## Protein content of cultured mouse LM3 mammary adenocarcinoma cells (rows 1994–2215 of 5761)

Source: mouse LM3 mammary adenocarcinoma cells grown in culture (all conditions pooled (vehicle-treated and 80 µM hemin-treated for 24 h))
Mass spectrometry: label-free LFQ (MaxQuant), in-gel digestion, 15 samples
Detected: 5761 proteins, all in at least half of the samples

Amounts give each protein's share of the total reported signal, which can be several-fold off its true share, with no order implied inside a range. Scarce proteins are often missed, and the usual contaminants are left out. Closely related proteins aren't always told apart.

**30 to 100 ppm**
Iron-sulfur clusters transporter ABCB7, mitochondrial (Abcb7) [Q61102]; ATP-binding cassette sub-family F member 3 (Abcf3) [Q8K268]; Abl interactor 1 (Abi1) [Q8CBW3]; Golgi resident protein GCP60 (Acbd3) [Q8BMP6]; Alpha-adducin (Add1) [Q9QYC0]; ADP-ribosylhydrolase ARH1 (Adprh) [P54923]; Proteasomal ubiquitin receptor ADRM1 (Adrm1) [Q9JKV1]; Agrin (Agrn) [A2ASQ1]; Alpha-1,3/1,6-mannosyltransferase ALG2 (Alg2) [Q9DBE8]; AMP deaminase 3 (Ampd3) [O08739]; Anaphase-promoting complex subunit 1 (Anapc1) [P53995]; Rabankyrin-5 (Ankfy1) [Q810B6]; MICOS complex subunit Mic26 (Apoo) [Q9DCZ4]; ADP-ribosylation factor GTPase-activating protein 2 (Arfgap2) [Q99K28]; Rho guanine nucleotide exchange factor 10-like protein (Arhgef10l) [A2AWP8].
ADP-ribosylation factor-like protein 1 (Arl1) [P61211]; Set1/Ash2 histone methyltransferase complex subunit ASH2 (Ash2l) [Q91X20]; Sodium/potassium-transporting ATPase subunit beta-1 (Atp1b1) [P14094]; V-type proton ATPase subunit D (Atp6v1d) [P57746]; V-type proton ATPase subunit G 1 (Atp6v1g1) [Q9CR51]; Bcl-2 homologous antagonist/killer (Bak1) [O08734]; Pre-mRNA-splicing factor SPF27 (Bcas2) [Q9D287]; Branched-chain-amino-acid aminotransferase, mitochondrial (Bcat2) [O35855]; 2-oxoisovalerate dehydrogenase subunit alpha, mitochondrial (Bckdha) [P50136]; BolA-like protein 2 (Bola2) [Q8BGS2]; Caveolin-1 (Cav1) [P49817]; Serine/threonine-protein kinase MRCK beta (Cdc42bpb) [Q7TT50]; Cdc42 effector protein 1 (Cdc42ep1) [Q91W92]; Cyclin-dependent kinase 11B (Cdk11b) [P24788]; Cyclin-dependent kinase 6 (Cdk6) [Q64261].
Ceramide synthase 2 (Cers2) [Q924Z4]; Charged multivesicular body protein 4b (Chmp4b) [Q9D8B3]; Calcineurin B homologous protein 1 (Chp1) [P61022]; Protein CIP2A (Cip2a) [Q8BWY9]; CCR4-NOT transcription complex subunit 9 (Cnot9) [Q9JKY0]; Protein canopy homolog 2 (Cnpy2) [Q9QXT0]; Catechol O-methyltransferase domain-containing protein 1 (Comtd1) [Q8BIG7]; Cytochrome c oxidase subunit 7A2, mitochondrial (Cox7a2) [P48771]; Cleavage and polyadenylation specificity factor subunit 1 (Cpsf1) [Q9EPU4]; Cytokine receptor-like factor 3 (Crlf3) [Q9Z2L7]; Casein kinase I isoform alpha (Csnk1a1) [Q8BK63]; Cullin-4A (Cul4a) [Q3TCH7]; CWF19-like protein 2 (Cwf19l2) [Q8BG79]; Dynactin subunit 4 (Dctn4) [Q8CBY8]; ATP-dependent DNA helicase DDX31 (Ddx31) [Q6NZQ2].
Deoxynucleotidyltransferase terminal-interacting protein 2 (Dnttip2) [Q8R2M2]; Dolichol-phosphate mannosyltransferase subunit 1 (Dpm1) [O70152]; Dystonin (Dst) [Q91ZU6]; Dynein light chain 1, cytoplasmic (Dynll1) [P63168]; Enoyl-CoA hydratase domain-containing protein 2, mitochondrial (Echdc2) [Q3TLP5]; Eukaryotic initiation factor 4A-II (Eif4a2) [P10630]; ER membrane protein complex subunit 2 (Emc2) [Q9CRD2]; Endoplasmic reticulum membrane protein complex subunit 7 (Emc7) [Q9EP72]; ER membrane protein complex subunit 8 (Emc8) [O70378]; Echinoderm microtubule-associated protein-like 4 (Eml4) [Q3UMY5]; Transcription and mRNA export factor ENY2 (Eny2) [Q9JIX0]; Band 4.1-like protein 5 (Epb41l5) [Q8BGS1]; Exocyst complex component 4 (Exoc4) [O35382]; FAT atypical cadherin 1 (Fat1) [F2Z4A3]; L-fucose kinase (Fcsk) [Q7TMC8].
Ferric-chelate reductase 1 (FRRS1) [Q8K385]; tRNA (cytidine(32)/guanosine(34)-2'-O)-methyltransferase (Ftsj1) [Q8CBC7]; Transcriptional repressor p66 alpha (Gatad2a) [Q8CHY6]; Glycine amidinotransferase, mitochondrial (Gatm) [Q9D964]; Lysosomal acid glucosylceramidase (Gba1) [P17439]; 1,4-alpha-glucan-branching enzyme (Gbe1) [Q9D6Y9]; GRIP and coiled-coil domain-containing protein 2 (Gcc2) [Q8CHG3]; Glycerol kinase (Gk) [Q64516]; N-acetylglucosamine-6-sulfatase (Gns) [Q8BFR4]; Golgin subfamily A member 4 (Golga4) [Q91VW5]; Golgin B1 (Golgb1) [E9QAH1]; Glutathione S-transferase Mu 2 (Gstm2) [P15626]; General transcription factor IIE subunit 1 (Gtf2e1) [Q9D0D5]; General transcription factor IIE subunit 2 (Gtf2e2) [Q9D902]; General transcription factor IIF subunit 2 (Gtf2f2) [Q8R0A0].
H-2 class I histocompatibility antigen, D-D alpha chain (H2-D1) [P01900]; H-2 class I histocompatibility antigen, K-D alpha chain (H2-K1) [P01902]; Very-long-chain (3R)-3-hydroxyacyl-CoA dehydratase 2 (Hacd2) [Q9D3B1]; Very-long-chain (3R)-3-hydroxyacyl-CoA dehydratase 3 (Hacd3) [Q8K2C9]; HBS1-like protein (Hbs1l) [Q69ZS7]; Protein HGH1 homolog (Hgh1) [Q8C3I8]; Hepatocyte growth factor-regulated tyrosine kinase substrate (Hgs) [Q99LI8]; Huntingtin-interacting protein 1-related protein (Hip1r) [Q9JKY5]; High mobility group protein B3 (Hmgb3) [O54879]; Heterogeneous nuclear ribonucleoprotein D-like (Hnrnpdl) [Q9Z130]; Protein Hook homolog 2 (Hook2) [Q7TMK6]; Hippocalcin-like protein 1 (Hpcal1) [P62748]; Heat shock 70 kDa protein 4L (Hspa4l) [P48722]; Huntingtin-interacting protein K (Hypk) [Q9CR41]; Cation-independent mannose-6-phosphate receptor (Igf2r) [Q07113].
Interferon regulatory factor 2-binding protein 2 (Irf2bp2) [E9Q1P8]; IST1 homolog (Ist1) [Q9CX00]; Integrin alpha-6 (Itga6) [Q61739]; Kinesin light chain 2 (Klc2) [O88448]; Importin subunit alpha-5 (Kpna1) [Q60960]; Importin subunit alpha-4 (Kpna3) [O35344]; L-2-hydroxyglutarate dehydrogenase, mitochondrial (L2hgdh) [Q91YP0]; Ragulator complex protein LAMTOR1 (Lamtor1) [Q9CQ22]; Leucyl-cystinyl aminopeptidase (Lnpep) [Q8C129]; Endoplasmic reticulum junction formation protein lunapark (Lnpk) [Q7TQ95]; U6 snRNA-associated Sm-like protein LSm3 (Lsm3) [P62311]; Alpha-mannosidase 2 (Man2a1) [P27046]; Dual specificity mitogen-activated protein kinase kinase 3 (Map2k3) [O09110]; Mitogen-activated protein kinase kinase kinase 20 (Map3k20) [Q9ESL4]; Muscleblind like splicing regulator 1 (Mbnl1) [A0A0A6YWB0].
Muscleblind-like protein 2 (Mbnl2) [Q8C181]; LRP chaperone MESD (Mesd) [Q9ERE7]; RNA N(6)-adenosine-methyltransferase METTL16 (Mettl16) [Q9CQG2]; Melanoma inhibitory activity protein 2 (Mia2) [Q91ZV0]; Methylthioribose-1-phosphate isomerase (Mri1) [Q9CQT1]; Large ribosomal subunit protein uL11m (Mrpl11) [Q9CQF0]; Large ribosomal subunit protein bL19m (Mrpl19) [Q9D338]; Large ribosomal subunit protein bL21m (Mrpl21) [Q9D1N9]; Large ribosomal subunit protein uL22m (Mrpl22) [Q8BU88]; Large ribosomal subunit protein mL38 (Mrpl38) [Q8K2M0]; Small ribosomal subunit protein uS2m (Mrps2) [Q924T2]; Small ribosomal subunit protein mS23 (Mrps23) [Q8VE22]; Small ribosomal subunit protein mS35 (Mrps35) [Q8BJZ4]; Diphosphomevalonate decarboxylase (Mvd) [Q99JF5]; N-alpha-acetyltransferase 20 (Naa20) [P61600].
N-alpha-acetyltransferase 35, NatC auxiliary subunit (Naa35) [Q6PHQ8]; NADH dehydrogenase [ubiquinone] 1 alpha subcomplex subunit 6 (Ndufa6) [Q9CQZ5]; NADH dehydrogenase [ubiquinone] 1 alpha subcomplex assembly factor 2 (Ndufaf2) [Q59J78]; NADH dehydrogenase [ubiquinone] 1 beta subcomplex subunit 10 (Ndufb10) [Q9DCS9]; NADH dehydrogenase [ubiquinone] 1 subunit C2 (Ndufc2) [Q9CQ54]; NADH dehydrogenase [ubiquinone] iron-sulfur protein 7, mitochondrial (Ndufs7) [Q9DC70]; Negative elongation factor B (Nelfb) [Q8C4Y3]; Nuclear factor NF-kappa-B p105 subunit (Nfkb1) [P25799]; Neuroguidin (Ngdn) [Q9DB96]; Notchless protein homolog 1 (Nle1) [Q8VEJ4]; Nucleolar complex protein 4 homolog (Noc4l) [Q8BHY2]; Nucleoporin NUP188 (Nup188) [Q6ZQH8]; Opioid growth factor receptor (Ogfr) [Q99PG2]; Osteoclast-stimulating factor 1 (Ostf1) [Q62422]; Protein polybromo-1 (Pbrm1) [Q8BSQ9].
Peroxisomal trans-2-enoyl-CoA reductase (Pecr) [Q99MZ7]; Protein pelota homolog (Pelo) [Q80X73]; ATP-dependent 6-phosphofructokinase, muscle type (Pfkm) [P47857]; 14 kDa phosphohistidine phosphatase (Phpt1) [Q9DAK9]; PIH1 domain-containing protein 1 (Pih1d1) [Q9CQJ2]; Phosphatidylinositol 4-phosphate 3-kinase C2 domain-containing subunit alpha (Pik3c2a) [Q61194]; DNA polymerase beta (Polb) [Q8K409]; DNA-directed RNA polymerases I and III subunit RPAC1 (Polr1c) [P52432]; DNA-directed RNA polymerases I, II, and III subunit RPABC3 (Polr2h) [Q923G2]; Serum paraoxonase/arylesterase 2 (Pon2) [Q62086]; Processing of precursor 1, ribonuclease P/MRP family, (S. cerevisiae) (Pop1) [Q9D4G5]; Peptidyl-prolyl cis-trans isomerase H (Ppih) [Q9D868]; Inositol hexakisphosphate and diphosphoinositol-pentakisphosphate kinase 2 (Ppip5k2) [Q6ZQB6]; Protein phosphatase 1F (Ppm1f) [Q8CGA0]; Protein phosphatase methylesterase 1 (Ppme1) [Q8BVQ5].
Serine/threonine-protein phosphatase 6 catalytic subunit (Ppp6c) [Q9CQR6]; Palmitoyl-protein thioesterase 1 (Ppt1) [O88531]; Guanine nucleotide-exchange factor SEC12 (Preb) [Q9WUQ2]; DNA primase large subunit (Prim2) [P33610]; Serine/threonine-protein kinase PRP4 homolog (Prp4k) [Q61136]; Pre-mRNA-splicing factor 38B (Prpf38b) [Q80SY5]; Ribose-phosphate pyrophosphokinase 1 (Prps1) [Q9D7G0]; 26S proteasome non-ATPase regulatory subunit 9 (Psmd9) [Q9CR00]; Tyrosine-protein phosphatase non-receptor type 12 (Ptpn12) [P35831]; Paxillin (Pxn) [Q8VI36]; Queuine tRNA-ribosyltransferase catalytic subunit 1 (Qtrt1) [Q9JMA2]; Ras-related protein Rab-8A (Rab8a) [P55258]; Double-strand-break repair protein rad21 homolog (Rad21) [Q61550]; UV excision repair protein RAD23 (Rad23a) [Q8CAP3]; RNA-binding protein 10 (Rbm10) [Q99KG3].
RNA-binding protein 12 (Rbm12) [Q8R4X3]; RNA-binding protein 27 (Rbm27) [Q5SFM8]; Protein RER1 (Rer1) [Q9CQU3]; RNA exonuclease 4 (Rexo4) [Q6PAQ4]; Replication factor C subunit 1 (Rfc1) [P35601]; Antiviral innate immune response receptor RIG-I (Rigi) [Q6Q899]; Ribosomal oxygenase 1 (Riox1) [Q9JJF3]; Ras-related protein R-Ras (Rras) [P10833]; Small COPII coat GTPase SAR1B (Sar1b) [Q9CQC9]; Secernin-2 (Scrn2) [Q8VCA8]; SCY1-like protein 2 (Scyl2) [Q8CFE4]; Translocation protein SEC62 (Sec62) [Q8BU14]; Paired amphipathic helix protein Sin3a (Sin3a) [Q60520]; Large neutral amino acids transporter small subunit 1 (Slc7a5) [Q9Z127]; SWI/SNF complex subunit SMARCC2 (Smarcc2) [Q6PDG5].
SWI/SNF-related matrix-associated actin-dependent regulator of chromatin subfamily D member 2 (Smarcd2) [Q99JR8]; Small nuclear ribonucleoprotein F (Snrpf) [P62307]; Beta-2-syntrophin (Sntb2) [Q61235]; Sorting nexin-18 (Snx18) [Q91ZR2]; Sorbin and SH3 domain-containing protein 1 (Sorbs1) [Q62417]; C-Jun-amino-terminal kinase-interacting protein 4 (Spag9) [Q58A65]; Cytospin-B (Specc1) [Q5SXY1]; Osteopontin (Spp1) [P10923]; Serine palmitoyltransferase 1 (Sptlc1) [O35704]; Serine palmitoyltransferase 2 (Sptlc2) [P97363]; Serine/arginine-rich splicing factor 9 (Srsf9) [Q9D0B0]; Cohesin subunit SA-2 (Stag2) [O35638]; Stromal interaction molecule 1 (Stim1) [P70302]; Striatin-3 (Strn3) [Q9ERG2]; Surfeit locus protein 4 (Surf4) [Q64310].
Surfeit locus protein 6 (Surf6) [P70279]; Synapse-associated protein 1 (Syap1) [Q9D5V6]; Synaptogyrin-2 (Syngr2) [O55101]; FAST kinase domain-containing protein 4 (Tbrg4) [Q91YM4]; Transcription factor A, mitochondrial (Tfam) [P40630]; Fructose-2,6-bisphosphatase TIGAR (Tigar) [Q8BZA9]; Transmembrane emp24 domain-containing protein 2 (Tmed2) [Q9R0Q3]; Transmembrane emp24 domain-containing protein 7 (Tmed7) [D3YZZ5]; tRNA methyltransferase 10 homolog A (Trmt10a) [Q8C1Z8]; Transformation/transcription domain-associated protein (Trrap) [Q80YV3]; Tetratricopeptide repeat protein 1 (Ttc1) [Q91Z38]; Titin (Ttn) [A2ASS6]; Cytochrome b-c1 complex subunit 9 (Uqcr10) [Q8R1I1]; Uroporphyrinogen decarboxylase (Urod) [P70697]; Ubiquitin carboxyl-terminal hydrolase 15 (Usp15) [Q8R5H1].
Ubiquitin carboxyl-terminal hydrolase 24 (Usp24) [B1AY13]; Ubiquitin carboxyl-terminal hydrolase 47 (Usp47) [Q8BY87]; Vesicle-associated membrane protein 3 (Vamp3) [P63024]; Deubiquitinating protein VCPIP1 (Vcpip1) [Q8CDG3]; Intermembrane lipid transfer protein VPS13C (Vps13c) [Q8BX70]; von Willebrand factor A domain-containing protein 5A (Vwa5a) [Q99KC8]; WD repeat-containing protein 5 (Wdr5) [P61965]; Pre-mRNA-splicing factor SYF1 (Xab2) [Q9DCD2]; 5'-3' exoribonuclease 1 (Xrn1) [P97789]; YLP motif-containing protein 1 (Ylpm1) [Q9R0I7]; Zinc finger CCCH domain-containing protein 14 (Zc3h14) [Q8BJ05]; Zinc finger CCHC domain-containing protein 8 (Zcchc8) [Q9CYA6].